**Sus scrofa ATP5F1 – ATP synthase, H+ transporting, mitochondrial Fo complex, subunit B1**

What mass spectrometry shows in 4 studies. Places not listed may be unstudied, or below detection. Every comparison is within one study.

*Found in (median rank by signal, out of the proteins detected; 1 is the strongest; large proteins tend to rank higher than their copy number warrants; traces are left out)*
- right atrium  no. 76 of 5200 (1 study)
- right ventricle  no. 96 of 5000 (1 study)
- left atrium  no. 100 of 5200 (1 study)
- left ventricle  no. 110 of 5000 (1 study)
- bladder urothelium  no. 89 of 490 (1 study)
- granulosa cells  no. 580 of 4300 (1 study)
- peripheral blood mononuclear cells  no. 770 of 2800 (1 study)